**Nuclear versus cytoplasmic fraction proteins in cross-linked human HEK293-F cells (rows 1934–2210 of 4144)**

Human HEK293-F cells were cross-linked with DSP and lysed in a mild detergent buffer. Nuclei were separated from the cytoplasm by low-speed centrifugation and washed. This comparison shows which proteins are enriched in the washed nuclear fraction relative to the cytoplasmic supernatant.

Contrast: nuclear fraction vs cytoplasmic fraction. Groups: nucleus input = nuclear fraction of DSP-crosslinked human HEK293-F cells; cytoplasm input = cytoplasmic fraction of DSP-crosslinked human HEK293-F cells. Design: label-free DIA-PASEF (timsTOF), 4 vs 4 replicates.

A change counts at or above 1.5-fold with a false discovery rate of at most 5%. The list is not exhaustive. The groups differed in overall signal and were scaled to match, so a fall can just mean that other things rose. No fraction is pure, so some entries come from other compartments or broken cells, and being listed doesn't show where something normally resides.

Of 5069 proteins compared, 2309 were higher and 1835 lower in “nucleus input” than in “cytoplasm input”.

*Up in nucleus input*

| gene | accession | name | fold change | same direction in | q |
| --- | --- | --- | --- | --- | --- |
| SUGP1 | Q8IWZ8 | SURP and G-patch domain-containing protein 1 | 6.6x | 4/4 | 1e-10 |
| NUP205 | Q92621 | Nuclear pore complex protein Nup205 | 6.6x | 4/4 | 1e-11 |
| TP53 | A0A0U1RQC9 | Cellular tumor antigen p53 | 6.6x | 4/4 | 3e-10 |
| TM9SF3 | Q9HD45 | Transmembrane 9 superfamily member 3 | 6.6x | 4/4 | 6e-11 |
| COX4I1 | P13073 | Cytochrome c oxidase subunit 4 isoform 1, mitochondrial | 6.6x | 4/4 | 3e-08 |
| TAF2 | Q6P1X5 | Transcription initiation factor TFIID subunit 2 | 6.6x | 4/4 | 2e-09 |
| SUPT4H1 | P63272 | Transcription elongation factor SPT4 | 6.5x | 4/4 | 7e-09 |
| SDE2 | Q6IQ49 | Splicing regulator SDE2 | 6.5x | 4/4 | 4e-10 |
| SRSF11 | Q05519 | Serine/arginine-rich splicing factor 11 | 6.5x | 4/4 | 1e-11 |
| RPRD1B | Q9NQG5 | Regulation of nuclear pre-mRNA domain-containing protein 1B | 6.5x | 4/4 | 2e-11 |
| MORC2 | Q9Y6X9 | ATPase MORC2 | 6.4x | 4/4 | 3e-11 |
| SNRPE | P62304 | Small nuclear ribonucleoprotein E | 6.4x | 4/4 | 3e-12 |
| NUP85 | Q9BW27 | Nuclear pore complex protein Nup85 | 6.4x | 4/4 | 2e-10 |
| MED27 | Q6P2C8 | Mediator of RNA polymerase II transcription subunit 27 | 6.4x | 4/4 | 7e-09 |
| SDAD1 | Q9NVU7 | Protein SDA1 homolog | 6.4x | 4/4 | 1e-07 |
| BRIX1 | Q8TDN6 | Ribosome biogenesis protein BRX1 homolog | 6.4x | 4/4 | 4e-09 |
| GPD2 | P43304 | Glycerol-3-phosphate dehydrogenase, mitochondrial | 6.4x | 4/4 | 3e-10 |
| COX7A2 | P14406 | Cytochrome c oxidase subunit 7A2, mitochondrial | 6.4x | 4/4 | 3e-08 |
| MAN2A1 | Q16706 | Alpha-mannosidase 2 | 6.4x | 4/4 | 7e-09 |
| DSG2 | Q14126 | Desmoglein-2 | 6.4x | 4/4 | 7e-11 |
| IRF2BPL | Q9H1B7 | Probable E3 ubiquitin-protein ligase IRF2BPL | 6.4x | 4/4 | 2e-10 |
| TOE1 | Q96GM8 | Target of EGR1 protein 1 | 6.3x | 4/4 | 8e-11 |
| ARID4B | Q4LE39 | AT-rich interactive domain-containing protein 4B | 6.3x | 4/4 | 7e-08 |
| IRF2BP2 | Q7Z5L9 | Interferon regulatory factor 2-binding protein 2 | 6.3x | 4/4 | 5e-11 |
| PPP1R8 | Q12972 | Nuclear inhibitor of protein phosphatase 1 | 6.3x | 4/4 | 9e-11 |
| MT-CO2 | P00403 | Cytochrome c oxidase subunit 2 | 6.3x | 4/4 | 3e-09 |
| ZNF574 | Q6ZN55 | Zinc finger protein 574 | 6.3x | 4/4 | 1e-08 |
| NDUFA7 | O95182 | NADH dehydrogenase [ubiquinone] 1 alpha subcomplex subunit 7 | 6.3x | 4/4 | 4e-08 |
| CELF2 | O95319 | CUGBP Elav-like family member 2 | 6.3x | 4/4 | 4e-11 |
| GNL3L | Q9NVN8 | Guanine nucleotide-binding protein-like 3-like protein | 6.3x | 4/4 | 3e-10 |
| PALS1 | Q8N3R9 | Protein PALS1 | 6.2x | 4/4 | 6e-08 |
| UTP25 | Q68CQ4 | U3 small nucleolar RNA-associated protein 25 homolog | 6.2x | 4/4 | 3e-08 |
| RHOT2 | Q8IXI1 | Mitochondrial Rho GTPase 2 | 6.2x | 4/4 | 3e-07 |
| RBPJ | Q06330 | Recombining binding protein suppressor of hairless | 6.2x | 4/4 | 3e-10 |
| NDUFA12 | Q9UI09 | NADH dehydrogenase [ubiquinone] 1 alpha subcomplex subunit 12 | 6.2x | 4/4 | 1e-08 |
| EWSR1 | Q01844 | RNA-binding protein EWS | 6.2x | 4/4 | 8e-10 |
| INTS3 | Q68E01 | Integrator complex subunit 3 | 6.2x | 4/4 | 1e-10 |
| HNRNPD | Q14103 | Heterogeneous nuclear ribonucleoprotein D0 | 6.2x | 4/4 | 9e-12 |
| ZNF24 | P17028 | Zinc finger protein 24 | 6.2x | 4/4 | 2e-10 |
| DAZAP1 | K7EK33 | DAZ-associated protein 1 | 6.2x | 4/4 | 7e-11 |
| STEEP1 | Q9H5V9 | STING ER exit protein | 6.2x | 4/4 | 4e-09 |
| FOXK2 | Q01167 | Forkhead box protein K2 | 6.1x | 4/4 | 8e-10 |
| KIDINS220 | Q9ULH0 | Kinase D-interacting substrate of 220 kDa | 6.1x | 4/4 | 1e-07 |
| SUPT6H | Q7KZ85 | Transcription elongation factor SPT6 | 6.1x | 4/4 | 6e-12 |
| CLP1 | Q92989 | Polyribonucleotide 5'-hydroxyl-kinase Clp1 | 6.1x | 4/4 | 6e-10 |
| GREB1L | Q9C091 | GREB1-like protein | 6.1x | 4/4 | 3e-07 |
| NELFA | Q9H3P2 | Negative elongation factor A | 6.1x | 4/4 | 2e-10 |
| RBM42 | Q9BTD8 | RNA-binding protein 42 | 6.1x | 4/4 | 1e-11 |
| HDAC1 | Q13547 | Histone deacetylase 1 | 6.1x | 4/4 | 1e-10 |
| YME1L1 | Q96TA2 | ATP-dependent zinc metalloprotease YME1L1 | 6.1x | 4/4 | 8e-11 |
| MT-ND5 | P03915 | NADH-ubiquinone oxidoreductase chain 5 | 6x | 4/4 | 1e-06 |
| TIAL1 | Q01085 | Nucleolysin TIAR | 6x | 4/4 | 8e-12 |
| PRPF31 | Q8WWY3 | U4/U6 small nuclear ribonucleoprotein Prp31 | 6x | 4/4 | 7e-11 |
| GALNT2 | Q10471 | Polypeptide N-acetylgalactosaminyltransferase 2 | 6x | 4/4 | 2e-10 |
| POLR2E | P19388 | DNA-directed RNA polymerases I, II, and III subunit RPABC1 | 6x | 4/4 | 2e-10 |
| GTF3C5 | Q9Y5Q8 | General transcription factor 3C polypeptide 5 | 6x | 4/4 | 8e-11 |
| ATRIP | Q8WXE1 | ATR-interacting protein | 6x | 4/4 | 6e-09 |
| PTBP1 | P26599 | Polypyrimidine tract-binding protein 1 | 5.9x | 4/4 | 3e-11 |
| RAD18 | Q9NS91 | E3 ubiquitin-protein ligase RAD18 | 5.9x | 4/4 | 8e-11 |
| KHDC4 | Q7Z7F0 | KH homology domain-containing protein 4 | 5.9x | 4/4 | 6e-08 |
| PIAS4 | Q8N2W9 | E3 SUMO-protein ligase PIAS4 | 5.9x | 4/4 | 9e-08 |
| GHITM | Q9H3K2 | Growth hormone-inducible transmembrane protein | 5.9x | 4/4 | 1e-07 |
| TOPBP1 | Q92547 | DNA topoisomerase 2-binding protein 1 | 5.9x | 4/4 | 1e-09 |
| NDUFB3 | O43676 | NADH dehydrogenase [ubiquinone] 1 beta subcomplex subunit 3 | 5.9x | 4/4 | 1e-07 |
| WAPL | Q7Z5K2 | Wings apart-like protein homolog | 5.9x | 4/4 | 3e-10 |
| UBL5 | Q9BZL1 | Ubiquitin-like protein 5 | 5.8x | 4/4 | 8e-11 |
| GTF2H2 | Q13888 | General transcription factor IIH subunit 2 | 5.8x | 4/4 | 6e-10 |
| NUP188 | Q5SRE5 | Nucleoporin NUP188 | 5.8x | 4/4 | 5e-11 |
| NMNAT1 | Q9HAN9 | Nicotinamide/nicotinic acid mononucleotide adenylyltransferase 1 | 5.8x | 4/4 | 2e-07 |
| CDKN2AIP | Q9NXV6 | CDKN2A-interacting protein | 5.8x | 4/4 | 4e-10 |
| U2AF2 | P26368 | Splicing factor U2AF 65 kDa subunit | 5.8x | 4/4 | 1e-11 |
| FNBP4 | Q8N3X1 | Formin-binding protein 4 | 5.8x | 4/4 | 7e-11 |
| CSTF2T | Q9H0L4 | Cleavage stimulation factor subunit 2 tau variant | 5.7x | 4/4 | 1e-09 |
| BRD8 | Q9H0E9 | Bromodomain-containing protein 8 | 5.7x | 4/4 | 9e-10 |
| MPRIP | A0A494BZV2 | Myosin phosphatase Rho-interacting protein | 5.7x | 4/4 | 1e-10 |
| KLHL7 | Q8IXQ5 | Kelch-like protein 7 | 5.7x | 4/4 | 4e-07 |
| RPRD1A | Q96P16 | Regulation of nuclear pre-mRNA domain-containing protein 1A | 5.7x | 4/4 | 2e-11 |
| NCBP2 | P52298 | Nuclear cap-binding protein subunit 2 | 5.7x | 4/4 | 2e-11 |
| POLR2K | P53803 | DNA-directed RNA polymerases I, II, and III subunit RPABC4 | 5.7x | 4/4 | 8e-08 |
| CELF1 | Q92879 | CUGBP Elav-like family member 1 | 5.7x | 4/4 | 2e-10 |
| USF1 | P22415 | Upstream stimulatory factor 1 | 5.7x | 4/4 | 6e-07 |
| RBM8A | Q9Y5S9 | RNA-binding protein 8A | 5.7x | 4/4 | 4e-11 |
| POLR2C | P19387 | DNA-directed RNA polymerase II subunit RPB3 | 5.6x | 4/4 | 1e-10 |
| PHF10 | Q8WUB8 | PHD finger protein 10 | 5.6x | 4/4 | 3e-10 |
| EXD2 | Q9NVH0 | Exonuclease 3'-5' domain-containing protein 2 | 5.6x | 4/4 | 4e-07 |
| SLX9 | Q9NSI2 | Ribosome biogenesis protein SLX9 homolog | 5.6x | 4/4 | 7e-09 |
| NDUFB6 | O95139 | NADH dehydrogenase [ubiquinone] 1 beta subcomplex subunit 6 | 5.6x | 4/4 | 2e-07 |
| WDR75 | Q8IWA0 | WD repeat-containing protein 75 | 5.6x | 4/4 | 6e-09 |
| DBN1 | Q16643 | Drebrin | 5.6x | 4/4 | 6e-12 |
| RBPMS | Q93062 | RNA-binding protein with multiple splicing | 5.6x | 4/4 | 4e-07 |
| DHX35 | Q9H5Z1 | Probable ATP-dependent RNA helicase DHX35 | 5.6x | 4/4 | 5e-07 |
| NDUFS5 | O43920 | NADH dehydrogenase [ubiquinone] iron-sulfur protein 5 | 5.6x | 4/4 | 8e-09 |

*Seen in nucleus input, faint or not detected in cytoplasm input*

| gene | accession | protein | replicates detected |
| --- | --- | --- | --- |
| ZNF445 | P59923 | Zinc finger protein 445 | 4/4 |
| SAV1 | Q9H4B6 | Protein salvador homolog 1 | 4/4 |
| ZNF711 | Q9Y462 | Zinc finger protein 711 | 4/4 |
| ZNF654 | Q8IZM8 | Zinc finger protein 654 | 4/4 |
| ZBTB2 | Q8N680 | Zinc finger and BTB domain-containing protein 2 | 4/4 |
| ARID5B | Q14865 | AT-rich interactive domain-containing protein 5B | 4/4 |
| TSHZ3 | Q63HK5 | Teashirt homolog 3 | 4/4 |
| FBXO38 | Q6PIJ6 | F-box only protein 38 | 4/4 |
| PPP1R9A | Q9ULJ8 | Neurabin-1 | 4/4 |
| ZFX/ZFY | P17010 | Zinc finger X-chromosomal protein | 4/4 |
| KIRREL1 | Q96J84 | Kin of IRRE-like protein 1 | 4/4 |
| ZNF451 | Q9Y4E5 | E3 SUMO-protein ligase ZNF451 | 4/4 |
| ZNF521 | Q96K83 | Zinc finger protein 521 | 4/4 |
| BRMS1 | Q9HCU9 | Breast cancer metastasis-suppressor 1 | 4/4 |
| BICRA | Q9NZM4 | BRD4-interacting chromatin-remodeling complex-associated protein | 4/4 |
| TRNAU1AP | Q9NX07 | tRNA selenocysteine 1-associated protein 1 | 4/4 |
| ZNF639 | Q9UID6 | Zinc finger protein 639 | 4/4 |
| KANSL3 | Q9P2N6 | KAT8 regulatory NSL complex subunit 3 | 4/4 |
| RLIM | Q9NVW2 | E3 ubiquitin-protein ligase RLIM | 4/4 |
| PRDM15 | P57071 | PR domain zinc finger protein 15 | 4/4 |
| PRR14 | Q9BWN1 | Proline-rich protein 14 | 4/4 |
| ZFHX3 | Q15911 | Zinc finger homeobox protein 3 | 4/4 |
| TERF1 | P54274 | Telomeric repeat-binding factor 1 | 4/4 |
| ZBTB40 | Q9NUA8 | Zinc finger and BTB domain-containing protein 40 | 4/4 |
| FANCB | Q8NB91 | Fanconi anemia group B protein | 4/4 |
| KAT6B | Q8WYB5 | Histone acetyltransferase KAT6B | 4/4 |
| KAT2B | Q92831 | Histone acetyltransferase KAT2B | 4/4 |
| SALL1 | Q9NSC2 | Sal-like protein 1 | 4/4 |
| ASPM | Q8IZT6 | Abnormal spindle-like microcephaly-associated protein | 4/4 |
| ADARB1 | P78563 | Double-stranded RNA-specific editase 1 | 4/4 |
| PRDM10 | E9PLV1 | PR domain zinc finger protein 10 | 4/4 |
| SFMBT2 | Q5VUG0 | Scm-like with four MBT domains protein 2 | 4/4 |
| COP1 | Q8NHY2 | E3 ubiquitin-protein ligase COP1 | 4/4 |
| EAF1 | Q96JC9 | ELL-associated factor 1 | 4/4 |
| TMOD2 | Q9NZR1 | Tropomodulin-2 | 4/4 |
| PATJ | Q8NI35 | InaD-like protein | 4/4 |
| JADE1 | Q6IE81 | Protein Jade-1 | 4/4 |
| ZFP64 | Q9NTW7 | Zinc finger protein 64 | 4/4 |
| PRR14L | Q5THK1 | Protein PRR14L | 4/4 |
| TRPM4 | Q8TD43 | Transient receptor potential cation channel subfamily M member 4 | 4/4 |
| CDCA7 | Q9BWT1 | Cell division cycle-associated protein 7 | 4/4 |
| CD55 | P08174 | Complement decay-accelerating factor | 4/4 |
| ZMAT3 | Q9HA38 | Zinc finger matrin-type protein 3 | 4/4 |
| TATDN2 | Q93075 | 3'-5' RNA nuclease TATDN2 | 4/4 |
| ZNF462 | Q96JM2 | Zinc finger protein 462 | 4/4 |
| HASPIN | Q8TF76 | Serine/threonine-protein kinase haspin | 4/4 |
| CTC1 | Q2NKJ3 | CST complex subunit CTC1 | 4/4 |
| CHD6 | Q8TD26 | Chromodomain-helicase-DNA-binding protein 6 | 4/4 |
| ZNF518A | Q6AHZ1 | Zinc finger protein 518A | 4/4 |
| MBD4 | O95243 | Methyl-CpG-binding domain protein 4 | 4/4 |
| CSNK1G2 | P78368 | Casein kinase I isoform gamma-2 | 4/4 |
| POLL | Q9UGP5 | DNA polymerase lambda | 4/4 |
| THAP12 | O43422 | 52 kDa repressor of the inhibitor of the protein kinase | 4/4 |
| CHSY1 | Q86X52 | Chondroitin sulfate synthase 1 | 4/4 |
| ZNHIT1 | O43257 | Zinc finger HIT domain-containing protein 1 | 4/4 |
| CRAMP1 | Q96RY5 | Protein cramped-like | 4/4 |
| CBFA2T2 | O43439 | Protein CBFA2T2 | 4/4 |
| THAP4 | Q8WY91 | Peroxynitrite isomerase THAP4 | 4/4 |
| RFWD3 | Q6PCD5 | E3 ubiquitin-protein ligase RFWD3 | 4/4 |
| APEX2 | Q9UBZ4 | DNA-(apurinic or apyrimidinic site) endonuclease 2 | 4/4 |
| BAZ2B | Q9UIF8 | Bromodomain adjacent to zinc finger domain protein 2B | 4/4 |
| ZFP62 | Q8NB50 | Zinc finger protein 62 homolog | 4/4 |
| DOT1L | Q8TEK3 | Histone-lysine N-methyltransferase, H3 lysine-79 specific | 4/4 |
| MSL3 | Q8N5Y2 | MSL complex subunit 3 | 4/4 |
| ONECUT2 | O95948 | One cut domain family member 2 | 4/4 |
| WDR83 | Q9BRX9 | WD repeat domain-containing protein 83 | 4/4 |
| EAPP | Q56P03 | E2F-associated phosphoprotein | 4/4 |
| CDK10 | Q15131 | Cyclin-dependent kinase 10 | 4/4 |
| NFIB | O00712 | Nuclear factor 1 B-type | 4/4 |
| SNAPC4 | Q5SXM2 | snRNA-activating protein complex subunit 4 | 4/4 |
| AHR | P35869 | Aryl hydrocarbon receptor | 4/4 |
| TENM3 | Q9P273 | Teneurin-3 | 4/4 |
| ASXL2 | Q76L83 | Putative Polycomb group protein ASXL2 | 4/4 |
| RNF169 | Q8NCN4 | E3 ubiquitin-protein ligase RNF169 | 4/4 |
| RMI1 | Q9H9A7 | RecQ-mediated genome instability protein 1 | 4/4 |
| MAD2L2 | Q9UI95 | Mitotic spindle assembly checkpoint protein MAD2B | 4/4 |
| ZNF703 | Q9H7S9 | Zinc finger protein 703 | 4/4 |
| ZSCAN26 | Q16670 | Zinc finger and SCAN domain-containing protein 26 | 4/4 |
| TAF1B | Q53T94 | TATA box-binding protein-associated factor RNA polymerase I subunit B | 4/4 |
| ZBTB39 | O15060 | Zinc finger and BTB domain-containing protein 39 | 4/4 |
| TBX2 | Q13207 | T-box transcription factor TBX2 | 4/4 |
| MAN2A2 | P49641 | Alpha-mannosidase 2x | 4/4 |
| ABCC1 | P33527 | Multidrug resistance-associated protein 1 | 4/4 |
| SYNE3 | Q6ZMZ3 | Nesprin-3 | 4/4 |
| NCOA1 | Q15788 | Nuclear receptor coactivator 1 | 4/4 |
| TBRG1 | Q3YBR2 | Transforming growth factor beta regulator 1 | 4/4 |
| SINHCAF | Q9NP50 | SIN3-HDAC complex-associated factor | 4/4 |
| CCDC77 | Q9BR77 | Coiled-coil domain-containing protein 77 | 4/4 |
| STK35 | Q8TDR2 | Serine/threonine-protein kinase 35 | 4/4 |
| ZNF22 | P17026 | Zinc finger protein 22 | 4/4 |
| CCDC127 | Q96BQ5 | Coiled-coil domain-containing protein 127 | 4/4 |
| NFKBIL1 | Q9UBC1 | NF-kappa-B inhibitor-like protein 1 | 4/4 |
| CRACD | Q6ZU35 | Capping protein-inhibiting regulator of actin dynamics | 4/4 |

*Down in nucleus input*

| gene | protein id | description | fold change | same direction in | q |
| --- | --- | --- | --- | --- | --- |
| CLPTM1 | O96005 | Putative lipid scramblase CLPTM1 | 4x | 3/3 | 1e-05 |
| TBCC | Q15814 | Tubulin-specific chaperone C | 4x | 3/3 | 8e-06 |
| HSPA4 | P34932 | Heat shock 70 kDa protein 4 | 4x | 4/4 | 2e-11 |
| HACL1 | Q9UJ83 | 2-hydroxyacyl-CoA lyase 1 | 4x | 4/4 | 2e-08 |
| EIF2B3 | Q9NR50 | Translation initiation factor eIF2B subunit gamma | 3.9x | 4/4 | 5e-10 |
| SH3GLB2 | Q9NR46 | Endophilin-B2 | 3.9x | 4/4 | 2e-08 |
| CPD | O75976 | Carboxypeptidase D | 3.9x | 4/4 | 3e-10 |
| TSN | Q15631 | Translin | 3.9x | 4/4 | 2e-09 |
| USP10 | Q14694 | Ubiquitin carboxyl-terminal hydrolase 10 | 3.9x | 4/4 | 2e-10 |
| PRKCI | P41743 | Protein kinase C iota type | 3.9x | 4/4 | 3e-09 |
| TMA7 | Q9Y2S6 | Translation machinery-associated protein 7 | 3.9x | 4/4 | 7e-07 |
| CAD | P27708 | Multifunctional protein CAD | 3.9x | 4/4 | 1e-10 |
| GNE | Q9Y223 | Bifunctional UDP-N-acetylglucosamine 2-epimerase/N-acetylmannosamine kinase | 3.9x | 4/4 | 8e-09 |
| PCYOX1L | Q8NBM8 | Prenylcysteine oxidase 1-like | 3.9x | 4/4 | 4e-08 |
| SETD7 | Q8WTS6 | Histone-lysine N-methyltransferase SETD7 | 3.9x | 4/4 | 3e-09 |
| TYMS | P04818 | Thymidylate synthase | 3.9x | 4/4 | 2e-10 |
| ARF4 | P18085 | ADP-ribosylation factor 4 | 3.9x | 4/4 | 1e-07 |
| YWHAB | P31946 | 14-3-3 protein beta/alpha | 3.9x | 4/4 | 2e-10 |
| MAPRE3 | Q9UPY8 | Microtubule-associated protein RP/EB family member 3 | 3.8x | 3/3 | 4e-08 |
| ELP5 | Q8TE02 | Elongator complex protein 5 | 3.8x | 3/3 | 1e-06 |
| SRP54 | P61011 | Signal recognition particle subunit SRP54 | 3.8x | 4/4 | 2e-10 |
| EIF3F | O00303 | Eukaryotic translation initiation factor 3 subunit F | 3.8x | 4/4 | 2e-11 |
| EIF3G | O75821 | Eukaryotic translation initiation factor 3 subunit G | 3.8x | 4/4 | 2e-10 |
| CLNS1A | P54105 | Methylosome subunit pICln | 3.8x | 4/4 | 8e-11 |
| GRK2 | P25098 | Beta-adrenergic receptor kinase 1 | 3.8x | 3/3 | 2e-07 |
| SYPL1 | Q16563 | Synaptophysin-like protein 1 | 3.8x | 3/3 | 2e-06 |
| GMFB | P60983 | Glia maturation factor beta | 3.8x | 4/4 | 8e-09 |
| DNAJC2 | Q99543 | DnaJ homolog subfamily C member 2 | 3.8x | 4/4 | 3e-08 |
| MCCC2 | Q9HCC0 | Methylcrotonoyl-CoA carboxylase beta chain, mitochondrial | 3.8x | 4/4 | 8e-09 |
| SZRD1 | Q7Z422 | SUZ RNA-binding domain-containing | 3.8x | 2/2 | 3e-05 |
| RHEB | Q15382 | GTP-binding protein Rheb | 3.8x | 4/4 | 6e-09 |
| HSP90AA1 | P07900 | Heat shock protein HSP 90-alpha | 3.8x | 4/4 | 3e-11 |
| ARFIP1 | P53367 | Arfaptin-1 | 3.8x | 4/4 | 3e-08 |
| LGALS3BP | Q08380 | Galectin-3-binding protein | 3.8x | 4/4 | 2e-10 |
| DUT | H0YNW5 | Deoxyuridine 5'-triphosphate nucleotidohydrolase | 3.8x | 4/4 | 1e-08 |
| NPC1 | O15118 | NPC intracellular cholesterol transporter 1 | 3.8x | 3/3 | 4e-08 |
| TXNL1 | O43396 | Thioredoxin-like protein 1 | 3.8x | 4/4 | 1e-07 |
| SCAMP1 | O15126 | Secretory carrier-associated membrane protein 1 | 3.8x | 3/3 | 9e-08 |
| ATP5IF1 | Q9UII2 | ATPase inhibitor, mitochondrial | 3.8x | 2/2 | 5e-06 |
| ZC3H15 | Q8WU90 | Zinc finger CCCH domain-containing protein 15 | 3.8x | 4/4 | 1e-08 |
| FAIM | Q9NVQ4 | Fas apoptotic inhibitory molecule 1 | 3.8x | 4/4 | 1e-07 |
| EIF4H | Q15056 | Eukaryotic translation initiation factor 4H | 3.8x | 4/4 | 1e-10 |
| EEF1B2 | P24534 | Elongation factor 1-beta | 3.8x | 4/4 | 2e-10 |
| SRI | C9J0K6 | Sorcin | 3.8x | 4/4 | 1e-07 |
| PPP2R5E | Q16537 | Serine/threonine-protein phosphatase 2A 56 kDa regulatory subunit epsilon isoform | 3.8x | 4/4 | 9e-09 |
| TBC1D1 | Q86TI0 | TBC1 domain family member 1 | 3.8x | 3/3 | 8e-07 |
| IPO4 | Q8TEX9 | Importin-4 | 3.8x | 4/4 | 3e-10 |
| HSD17B10 | Q99714 | 3-hydroxyacyl-CoA dehydrogenase type-2 | 3.8x | 4/4 | 2e-09 |
| VCL | P18206 | Vinculin | 3.8x | 4/4 | 6e-11 |
| PIP4K2C | Q8TBX8 | Phosphatidylinositol 5-phosphate 4-kinase type-2 gamma | 3.8x | 4/4 | 2e-08 |
| SNX5 | Q9Y5X3 | Sorting nexin-5 | 3.8x | 4/4 | 2e-10 |
| HBS1L | Q9Y450 | HBS1-like protein | 3.8x | 4/4 | 2e-09 |
| ISCA2 | Q86U28 | Iron-sulfur cluster assembly 2 homolog, mitochondrial | 3.7x | 2/2 | 4e-07 |
| WDR54 | Q9H977 | WD repeat-containing protein 54 | 3.7x | 4/4 | 1e-08 |
| EIF3L | Q9Y262 | Eukaryotic translation initiation factor 3 subunit L | 3.7x | 4/4 | 2e-10 |
| DCPS | Q96C86 | m7GpppX diphosphatase | 3.7x | 4/4 | 2e-07 |
| ACY1 | Q03154 | Aminoacylase-1 | 3.7x | 2/2 | 6e-07 |
| YWHAZ | P63104 | 14-3-3 protein zeta/delta | 3.7x | 4/4 | 5e-11 |
| NASP | P49321 | Nuclear autoantigenic sperm protein | 3.7x | 4/4 | 3e-08 |
| EIF2S1 | P05198 | Eukaryotic translation initiation factor 2 subunit 1 | 3.7x | 4/4 | 7e-09 |
| SGPL1 | O95470 | Sphingosine-1-phosphate lyase 1 | 3.7x | 4/4 | 6e-07 |
| TTLL12 | Q14166 | Tubulin--tyrosine ligase-like protein 12 | 3.7x | 4/4 | 6e-11 |
| PDE6D | O43924 | Retinal rod rhodopsin-sensitive cGMP 3',5'-cyclic phosphodiesterase subunit delta | 3.7x | 3/3 | 5e-07 |
| PRDX1 | Q06830 | Peroxiredoxin-1 | 3.7x | 4/4 | 5e-11 |
| RPAP1 | Q9BWH6 | RNA polymerase II-associated protein 1 | 3.7x | 3/3 | 2e-07 |
| LTN1 | O94822 | E3 ubiquitin-protein ligase listerin | 3.7x | 4/4 | 2e-08 |
| EIF2D | P41214 | Eukaryotic translation initiation factor 2D | 3.7x | 4/4 | 1e-09 |
| OSTF1 | Q92882 | Osteoclast-stimulating factor 1 | 3.7x | 3/3 | 3e-06 |
| ATPAF1 | Q5TC12 | ATP synthase mitochondrial F1 complex assembly factor 1 | 3.7x | 2/2 | 8e-07 |
| DRG1 | Q9Y295 | Developmentally-regulated GTP-binding protein 1 | 3.7x | 4/4 | 4e-10 |
| DERA | Q9Y315 | Deoxyribose-phosphate aldolase | 3.7x | 4/4 | 9e-10 |
| NSF | P46459 | Vesicle-fusing ATPase | 3.6x | 4/4 | 3e-10 |
| TOM1 | O60784 | Target of Myb1 membrane trafficking protein | 3.6x | 3/3 | 1e-05 |
| AKAP12 | Q02952 | A-kinase anchor protein 12 | 3.6x | 4/4 | 4e-09 |
| POLDIP2 | Q9Y2S7 | Polymerase delta-interacting protein 2 | 3.6x | 4/4 | 4e-09 |
| SRP19 | P09132 | Signal recognition particle 19 kDa protein | 3.6x | 4/4 | 1e-08 |
| GCN1 | Q92616 | Stalled ribosome sensor GCN1 | 3.6x | 4/4 | 5e-10 |
| HINT3 | Q9NQE9 | Adenosine 5'-monophosphoramidase HINT3 | 3.6x | 2/2 | 3e-06 |
| RABGAP1 | Q9Y3P9 | Rab GTPase-activating protein 1 | 3.6x | 2/2 | 8e-07 |
| HUWE1 | Q7Z6Z7 | E3 ubiquitin-protein ligase HUWE1 | 3.6x | 4/4 | 1e-10 |
| PPIC | P45877 | Peptidyl-prolyl cis-trans isomerase C | 3.6x | 4/4 | 2e-08 |
| CAP2 | P40123 | Adenylyl cyclase-associated protein 2 | 3.6x | 3/3 | 1e-08 |
| XPNPEP3 | Q9NQH7 | Xaa-Pro aminopeptidase 3 | 3.6x | 3/3 | 3e-08 |
| PTPN6 | P29350 | Tyrosine-protein phosphatase non-receptor type 6 | 3.6x | 2/2 | 3e-07 |
| NAE1 | Q13564 | NEDD8-activating enzyme E1 regulatory subunit | 3.6x | 4/4 | 7e-09 |
| UBE2K | P61086 | Ubiquitin-conjugating enzyme E2 K | 3.6x | 4/4 | 5e-09 |
| ABCF2 | Q9UG63 | ATP-binding cassette sub-family F member 2 | 3.6x | 4/4 | 6e-09 |
| RAB7A | P51149 | Ras-related protein Rab-7a | 3.6x | 4/4 | 7e-10 |
| CLIC1 | O00299 | Chloride intracellular channel protein 1 | 3.6x | 4/4 | 2e-10 |
| EIF3C/EIF3CL | Q99613 | Eukaryotic translation initiation factor 3 subunit C | 3.6x | 4/4 | 3e-10 |
| LZIC | Q8WZA0 | Protein LZIC | 3.6x | 4/4 | 8e-08 |
| BZW1 | Q7L1Q6 | eIF5-mimic protein 2 | 3.6x | 4/4 | 1e-08 |